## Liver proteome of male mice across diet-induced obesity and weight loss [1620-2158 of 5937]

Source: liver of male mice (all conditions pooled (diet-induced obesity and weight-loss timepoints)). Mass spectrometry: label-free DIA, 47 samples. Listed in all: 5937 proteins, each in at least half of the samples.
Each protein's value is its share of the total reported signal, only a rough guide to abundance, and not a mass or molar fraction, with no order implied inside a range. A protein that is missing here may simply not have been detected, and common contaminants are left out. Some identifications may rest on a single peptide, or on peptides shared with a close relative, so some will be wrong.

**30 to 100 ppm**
Abcb4; Abcf1; Abhd11; Acin1; Acot3; Acot4; Acot8; Actr1a; Acyp1; Add3; Adhfe1; Adsl; Afg3l2; Agfg2.
Agmo; Ahcyl1; Ahsg; Aimp2; Akap1; Akap13; Akr1e2; Alg5; Ambp; Amfr; Anp32e; Aox1; Ap1s1; Ap3d1.
Api5; Apmap; Apoc3; Apoh; Aqr; Arhgdib; Arl6ip5; Arpc1a; Arsb; As3mt; Atg16l1; Atg3; Atg7; Atm.
Atp13a1; Atp6v0c; Atp6v1h; Babam1; Bag3; Banf1; Bax; Bche; Bcl2l13; Blmh; Bnip3; Bola1; Bst2; Btf3.
Bub3; C2cd2l; C4b; C8g; Cacybp; Casp3; Casp6; Cast; Cbx3; Ccs; Cd38; Cd47; Cd5l; Cdc42bpb.
Cdh2; Cdk5rap3; Cds2; Ceacam1; Cfh; Cfl2; Chil3; Chp1; Cisd3; Clptm1; Clu; Cmas; Col18a1; Col4a1.
Colgalt1; Cops2; Cops3; Cops5; Coq7; Coro1c; Coro7; Cpne1; Cpped1; Cpsf6; Cpsf7; Crk; Crkl; Cryl1.
Cryzl2; Csde1; Csnk1a1; Csnk2a1; Csrp1; Ctsl; Cul4a; Cuta; Cyp2c37; Cyp2c55; Cyp3a25; Cyp4b1; Cyp4v2; Cyp51a1.
Cyp8b1; Dalrd3; Dbnl; Dcaf11; Dcaf8; Dcakd; Dcn; Dctn2; Ddrgk1; Ddx19a; Ddx46; Dek; Dennd4c; Deptor.
Des; Dhodh; Dhrs11; Dhtkd1; Dido1; Dkc1; Dnajc11; Dnm1l; Dpm1; Drg2; Dsp; Dtx3l; Dusp3; Dync1i2.
Dynll1; Ecpas; Eef1e1; Eefsec; Ehd1; Eif2s3x; Eif2s3y; Eif3k; Eif3m; Eif4a3; Eif4g2; Eif5b; Eloc; Elovl5.
Emc6; Emc7; Emilin1; Epb41l5; Epn1; Eps8l2; Ergic1; Erlin1; Erlin2; Ermp1; Ero1a; Etfrf1; Etnppl; Fabp4.
Faf2; Fahd1; Fahd2a; Fam136a; Fam98a; Fbxo22; Fcgrt; Fdxr; Fkbp11; Flad1; G3bp2; Gaa; Gas2; Gch1.
Gcn1; Gfpt1; Ggct; Gimap4; Glrx5; Gmfg; Gmppa; Gnaq; Gnas; Gnb4; Gnpda1; Gorasp2; Gphn; Gstm5.
Gstt4; H2-Q10; H2-T23; Hdac2; Hexb; Higd1a; Hk3; Hmgb2; Hmgb3; Hmgn5; Hnrnpa0; Hnrnph2; Hnrnpul2; Hp1bp3.
Hpcal1; Hpgd; Hsd17b7; Hspa4l; Hspb1; Hspb8; Iba57; Idh3g; Ifitm2; Ift56; Igbp1; Ighg1; Ighg2b; Ilvbl.
Ipo7; Irf3; Itga1; Itih1; Jagn1; Kdelr1; Kpna3; Kras; Krtcap2; Larp1; Lbr; Lclat1; Lgmn; Lima1.
Lin7c; Lmf1; Lpp; Lrpap1; Lrrc47; Lsm4; Lsm8; Lsr; Lss; Luc7l2; Lypla2; Lyplal1; Lyz2; Macrod1.
Magoh; Magt1; Maip1; Mal2; Man1a1; Maoa; Map2k1; Mapk3; Marcks; Mars1; Matr3; Mbl1; Mcm4; Mcts1.
Mecp2; Metap1; Mia2; Micos13; Mix23; Mospd2; Mpi; Mrpl37; Mrpl40; Mrps17; Mrps23; Mrps27; Mrps28; Mrps34.
Mrrf; mt-Nd2; Mtap; Mtatp8; Mtch1; Mtfp1; Mthfs; Mtnd4; Mtnd5; Myadm; Mycbp; Myo6; Naa15; Naa35.
Nans; Nap1l4; Nat8; Nceh1; Ndufaf2; Ndufb1; Ndufb9; Necap1; Nedd4; Nfia; Nfs1; Nfu1; Nmi; Nmt1.
Npepl1; Nploc4; Nqo1; Nrdc; Nsf; Nudcd2; Nudt12; Nudt5; Numa1; Ocln; Opa1; Opa3; Orm1; Osbp.
Ostc; Ostf1; Oxsm; Pabpn1; Pacsin3; Pals2; Paqr9; Parp9; Pars2; Parva; Pcmt1; Pdcd10; Pdcd4; Pdcd5.
Pdk1; Pex11b; Pex14; Pex16; Pex5; Pex6; Pfas; Pfdn1; Pfkl; Pgam5; Pgm2; Phyhd1; Pigr; Pigs.
Pin4; Pir; Pitpna; Pitpnb; Pla2g12b; Plbd1; Pld3; Plek; Pmvk; Pnpt1; Pon2; Ppox; Ppt2; Prg2.
Prkacb; Prkag1; Prkar2a; Prmt1; Prpsap1; Prrc1; Psat1; Psmd5; Psme3; Ptcd3; Pxmp4; Pycr3; Pym1; Q5EBG8 (Uncharacterized protein C1orf50 homolog).
Rab21; Rab8a; Rab9a; Rabggta; Rala; Raly; Ranbp3; Rap1b; Rbbp7; Rbbp9; Rbm14; Rbm39; Rbm47; Rbm8a.
Rbp1; Rdh11; Reep5; Retsat; Rigi; Rimoc1; Rnf114; Rnf13; Rpl37a; Rpusd4; Rraga; Rras; Rsl1d1; S100a10.
S100a11; S100a9; Sar1a; Scarb1; Scfd1; Scrn3; Sdf2l1; Sdr39u1; Sec16b; Sec23ip; Sec62; Selenoi; Selenot; Septin6.
Serpina1b; Serpind1; Serpinf2; Serping1; Sf1; Sf3a1; Sf3b1; Sgk2; Sh3bgrl2; Sh3bgrl3; Sigmar1; Slc16a7; Slc25a12; Slc25a16.
Slc26a1; Slc29a1; Slc67a1; Slc6a13; Slirp; Smap2; Snap23; Snrnp40; Snrpa; Snrpa1; Snrpd1; Snrpf; Snrpg; Snu13.
Snx6; Snx9; Sorbs1; Spcs1; Srp19; Srp68; Srp9; Srpra; Srrt; Ssbp1; Stab2; Stat3; Stom; Surf1.
Taco1; Tagln; Tapbpl; Tars3; Tbc1d15; Tfam; Them4; Thrsp; Thyn1; Timm8a1; Tinagl1; Tjp1; Tjp2; Tlcd4.
Tm7sf2; Tm9sf3; Tmbim6; Tmco5b; Tmem11; Tmem126a; Tmem160; Tmem230; Tmem256; Tmem258; Tmem38b; Tmod3; Tmsb10; Tmx1.
Tollip; Tomm22; Top1; Tor1aip1; Tpd52; Tpr; Trmt112; Tsfm; Tspan9; Tubb4a; Tymp; U2af1; Uap1l1; Uba5.
Uba6; Ube2i; Ube2m; Ubfd1; Ublcp1; Ubqln1; Ubxn1; Ubxn4; Uchl3; Uchl5; Ufl1; Ufsp2; Umps; Upf1.
Uqcc1; Uqcc3; Uqcr11; Uqcrh; Urad; Usp10; Usp9x; Vcam1; Vma21; Vmp1; Vps25; Vps26b; Vps4b; Vps52.
Wfs1; Wnk1; Xpo1; Yipf3; Zbtb3; Zmpste24; Znf207.